## Gigaxonin (GAN) in Homo sapiens [Q9H2C0] (entries 1 to 165 of 331)

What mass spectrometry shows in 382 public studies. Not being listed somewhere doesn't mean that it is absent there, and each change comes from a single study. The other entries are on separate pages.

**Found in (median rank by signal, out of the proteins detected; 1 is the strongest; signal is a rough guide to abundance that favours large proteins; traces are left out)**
  epidermis  rank 370 of 1900 (3 studies, 280 to 1200)
  endometrium  rank 840 of 4000 (1 study)
  organotypic epidermis  rank 1100 of 6700 (1 study)
  urothelial cells (Homo sapiens with BK polyomavirus)  rank 1200 of 7500 (1 study)
  endothelial colony forming cells  rank 1300 of 8300 (1 study)
  urothelial cells  rank 1200 of 7500 (1 study)
  epidermis of skin equivalent  rank 1000 of 3700 (1 study)
  skin-derived mast cells  rank 1100 of 4100 (1 study)
  iPSC-derived midbrain progenitor cells  rank 1400 of 6700 (1 study)
  IMR-90 cells  rank 1600 of 7500 (1 study)
  MCF7 and T47D cells  rank 1800 of 7400 (1 study)
  head and neck squamous cell carcinoma tumor  rank 2000 of 9200 (1 study)
  SK-MEL-239 cells  rank 1500 of 4700 (1 study)
  skin  rank 1300 of 3700 (7 studies, 570 to 2900)
  heart left ventricle  rank 1600 of 5500 (1 study)
  intestinal organoid monolayers (Homo sapiens with microbial community)  rank 1800 of 6300 (1 study)
  stratum corneum  rank 1400 of 3500 (1 study)
  intestine  rank 1200 of 2600 (1 study)
  placenta barrier model  rank 2100 of 7000 (1 study)
  NCI-H1568 cells  rank 2200 of 7200 (1 study)
  umbilical vein endothelial cells  rank 2100 of 6500 (1 study)
  intestinal epithelial cell monolayers  rank 1900 of 5500 (1 study)
  renal proximal tubular epithelial cells  rank 2300 of 7500 (1 study)
  MCF-7 cells  rank 2100 of 6100 (22 studies, middle half 1500 to 2600)
  low-density neutrophils  rank 1500 of 3200 (1 study)
  renal proximal tubular epithelial cells (Homo sapiens with BK polyomavirus)  rank 2400 of 7500 (1 study)
  MDA-MB-468 cells  rank 2200 of 6700 (3 studies, 2000 to 3200)
  GP2d cells  rank 2200 of 6200 (1 study)
  BT-20 cells  rank 2500 of 8100 (1 study)
  JHOC-5 cells  rank 2300 of 6900 (2 studies, 1700 to 2900)
  skin organoid epidermis  rank 2400 of 7100 (1 study)
  H441 cells  rank 2500 of 7700 (2 studies, 2300 to 2800)
  mammary epithelial and breast cancer cell lines  rank 1900 of 4300 (1 study)
  MelJuSo cells  rank 2400 of 6700 (1 study)
  cultured cancer cells  rank 2700 of 8300 (1 study)
  skin fibroblasts  rank 2600 of 7300 (2 studies, 1200 to 4000)
  Caco-2 cells  rank 2400 of 6000 (4 studies, 1600 to 3500)
  trophoblast stem cells  rank 2200 of 5200 (2 studies, 2200 to 2300)
  HEK293 Flp-In cells  rank 2900 of 8400 (1 study)
  medulloblastoma  rank 2800 of 8200 (1 study)
  medulloblastoma tumor  rank 2900 of 8300 (1 study)
  brain organoids (Homo sapiens with Oropouche virus)  rank 2300 of 5200 (1 study)
  white matter  rank 2200 of 4700 (2 studies, 710 to 3700)
  Panc 10.05 cells  rank 2400 of 5500 (1 study)
  PC-3 and PC-3M cells  rank 1700 of 2600 (1 study)
  LP-1 cells  rank 3000 of 8100 (1 study)
  iPSC-derived dopaminergic neurons  rank 3100 of 8800 (1 study)
  Flp-In 293 cells  rank 2900 of 7700 (1 study)
  high-grade glioma  rank 2300 of 4600 (1 study)
  H460 cells  rank 2800 of 6500 (1 study)
  A549-hACE2 cells (Homo sapiens with Severe acute respiratory syndrome coronavirus 2)  rank 2800 of 6700 (1 study)
  PC-3 cells  rank 2800 of 6400 (4 studies, 390 to 3700)
  colon goblet cells  rank 2900 of 6800 (1 study)
  olfactory bulb  rank 1800 of 2700 (1 study)
  cortical organoids  rank 2500 of 4900 (3 studies, 2300 to 2800)
  AML cells  rank 2900 of 6600 (1 study)
  HPAC cells  rank 2800 of 6100 (1 study)
  PNT1A cells  rank 2600 of 5300 (1 study)
  A549-hACE2 cells  rank 3000 of 6700 (1 study)
  HCT116 cells  rank 2900 of 6300 (21 studies, middle half 2600 to 3200)
  DLD-1 cells  rank 3200 of 7800 (4 studies, 2400 to 3900)
  sperm  rank 2200 of 3800 (2 studies, 1300 to 3200)
  iPSC-derived cortical neurons  rank 2700 of 5500 (2 studies, 2300 to 3100)
  low-grade serous ovarian cancer cells  rank 2100 of 3400 (1 study)
  embryonic stem cells  rank 3500 of 9000 (3 studies, 3100 to 6300)
  HaCaT cells (Homo sapiens with Human alphaherpesvirus 1)  rank 2800 of 5800 (1 study)
  BT-474 cells  rank 2800 of 5800 (4 studies, 2100 to 3500)
  OPM-2 cells  rank 3400 of 8100 (1 study)
  prefrontal cortex  rank 3500 of 8500 (1 study)
  HFFF-TERT fibroblasts (Homo sapiens with Human betaherpesvirus 5)  rank 3300 of 7800 (1 study)
  Caco-2 cells (Homo sapiens with Severe acute respiratory syndrome coronavirus 2)  rank 3000 of 6300 (2 studies, 2500 to 3500)
  OE33 cells  rank 2600 of 4600 (2 studies, 2300 to 2900)
  K562 cells  rank 3200 of 7000 (14 studies, middle half 2800 to 4000)
  JJN-3 cells  rank 3500 of 8400 (1 study)
  U937 cells  rank 3200 of 6800 (2 studies, 3000 to 3300)
  cerebral organoids  rank 3300 of 7200 (4 studies, 2600 to 4400)
  LS180 cells  rank 4100 of 11000 (1 study)
  substantia nigra  rank 2800 of 5000 (2 studies, 2700 to 2900)
  perirhinal cortex  rank 2800 of 4900 (1 study)
  SK-BR-3 cells  rank 3000 of 5600 (1 study)
  colon organoids  rank 3400 of 7500 (1 study)
  colon cancer cells  rank 3200 of 6100 (1 study)
  brain  rank 2900 of 5100 (3 studies, 2800 to 2900)
  brainstem  rank 2600 of 4000 (1 study)
  hippocampus  rank 2800 of 4700 (2 studies, 2700 to 2800)
  embryoid bodies  rank 3500 of 7200 (1 study)
  hESC-derived organoids  rank 3400 of 7200 (1 study)
  2-cell embryo  rank 3200 of 6100 (1 study)
  cerebral cortex  rank 3100 of 5500 (4 studies, 930 to 3800)
  CA1 region of hippocampus  rank 3000 of 5300 (1 study)
  22Rv1 cells  rank 3200 of 6000 (3 studies, 2600 to 4300)
  iPSC-derived neurons  rank 3600 of 7500 (4 studies, 2700 to 4600)
  prostate cancer cells  rank 4100 of 9600 (1 study)
  enteroids  rank 3300 of 6300 (1 study)
  U2OS cells  rank 3500 of 7000 (10 studies, middle half 2900 to 4200)
  iPSC-derived astrocytes  rank 3500 of 6800 (2 studies, 3000 to 3900)
  U1 cells (Homo sapiens with Human immunodeficiency virus 1)  rank 3400 of 6400 (1 study)
  BLM cells  rank 3700 of 7700 (1 study)
  1321N1 cells  rank 4400 of 11000 (1 study)
  urothelial tumoroids  rank 2700 of 3800 (1 study)
  kidney tubular epithelial cells  rank 4100 of 9200 (1 study)
  GAMG cells  rank 3500 of 6600 (1 study)
  limbal epithelial stem cells  rank 2800 of 4100 (1 study)
  NT2-D1 cells  rank 3000 of 4800 (1 study)
  SUM159PT cells  rank 3500 of 6400 (1 study)
  BeWo b30 cells  rank 2800 of 4000 (1 study)
  THP-1 cells  rank 3200 of 5200 (2 studies, 2900 to 3400)
  memory T cells  rank 3300 of 5500 (1 study)
  induced hepatocytes  rank 3400 of 5900 (1 study)
  KBM-7 cells  rank 3900 of 7500 (1 study)
  Huh7 cells  rank 3900 of 7700 (6 studies, 2100 to 4600)
  germinal vesicle oocytes  rank 3500 of 6000 (1 study)
  Calu-3 cells (Homo sapiens with Severe acute respiratory syndrome coronavirus 2)  rank 3800 of 7400 (3 studies, 3700 to 4300)
  VL-17A cells  rank 3500 of 6100 (1 study)
  entorhinal cortex  rank 3100 of 4800 (1 study)
  LS1034 cells  rank 4000 of 7900 (1 study)
  transplanted colon organoids  rank 3100 of 4700 (1 study)
  AGS cells  rank 3300 of 5300 (3 studies, 2800 to 3900)
  iPSC-derived midbrain dopaminergic neurons  rank 3700 of 6800 (2 studies, 3600 to 3800)
  A549 cells  rank 3900 of 7500 (14 studies, middle half 3400 to 4800)
  Capan-2 cells  rank 3200 of 4900 (1 study)
  KM12SM cells  rank 3700 of 6700 (1 study)
  T-REx-293 cells  rank 3800 of 7100 (2 studies, 3400 to 4200)
  induced pluripotent stem cells  rank 4000 of 7700 (14 studies, middle half 3100 to 4200)
  dentate gyrus  rank 3200 of 4900 (1 study)
  T47D cells  rank 3500 of 5700 (4 studies, 2300 to 4100)
  colorectal cancer organoids  rank 3700 of 6300 (2 studies, 3500 to 3800)
  HEK293 cells  rank 3900 of 7200 (23 studies, middle half 3200 to 4400)
  HAP1 cells  rank 4000 of 7400 (6 studies, 2900 to 6400)
  DU145 cells  rank 3700 of 6200 (2 studies, 3400 to 4000)
  Jurkat cells  rank 4000 of 7500 (8 studies, middle half 3700 to 4400)
  bronchial epithelial cells (Homo sapiens with Severe acute respiratory syndrome coronavirus 2)  rank 3400 of 5400 (1 study)
  cholangiocytes  rank 4100 of 7500 (1 study)
  iPSC-derived endothelial cells  rank 3800 of 6700 (1 study)
  OECM-1 cells  rank 3800 of 6700 (1 study)
  lymphoma cell lines  rank 4500 of 9100 (1 study)
  SK-MEL-28 cells  rank 4900 of 11000 (1 study)
  H1299 cells  rank 4100 of 7500 (2 studies, 3800 to 4400)
  RC-K8 cells  rank 4200 of 7800 (1 study)
  KM12L4a cells  rank 3600 of 5600 (1 study)
  bronchial epithelial cells (Homo sapiens with Severe acute respiratory syndrome-related coronavirus)  rank 3500 of 5400 (1 study)
  MCF10A cells  rank 4100 of 7400 (3 studies, 4000 to 4400)
  SNU-C5 cells (Homo sapiens with Escherichia coli)  rank 4600 of 9100 (1 study)
  foreskin fibroblasts  rank 4100 of 7200 (1 study)
  LNCaP cells  rank 4200 of 7600 (2 studies, 4000 to 4300)
  HCCLM3 cells  rank 3700 of 5800 (1 study)
  iPSC-derived neuronal cells  rank 4200 of 7600 (1 study)
  luminal progenitor cells  rank 3700 of 5800 (1 study)
  BT-549 cells  rank 3700 of 5900 (2 studies, 2900 to 4500)
  neurons  rank 3700 of 5800 (1 study)
  trophectoderm-like cells  rank 4500 of 8600 (1 study)
  SNU-C5 cells  rank 4300 of 8000 (1 study)
  HT-29 cells  rank 4400 of 8300 (4 studies, 3000 to 5800)
  bronchial epithelial cells  rank 3600 of 5500 (1 study)
  A549 cells (Homo sapiens with Simian adenovirus Y25 with Severe acute respiratory syndrome coronavirus 2)  rank 3900 of 6400 (1 study)
  NALM-6 cells  rank 4400 of 8100 (1 study)
  jejunal enteroids  rank 4000 of 6700 (1 study)
  NCI-H1975 cells  rank 4400 of 7900 (1 study)
  HepG2 cells  rank 4300 of 7800 (11 studies, middle half 3100 to 4800)
  HEK293T cells  rank 4200 of 7500 (14 studies, middle half 3800 to 4600)
  SW620 cells  rank 4000 of 6800 (3 studies, 3400 to 4100)
  NCI-H2030 cells  rank 3700 of 5600 (2 studies, 3100 to 4400)
  NCI-H929 cells  rank 4600 of 8500 (1 study)
  Calu-3 cells  rank 4300 of 7400 (2 studies, 4200 to 4400)
  double-positive cells  rank 3800 of 5800 (1 study)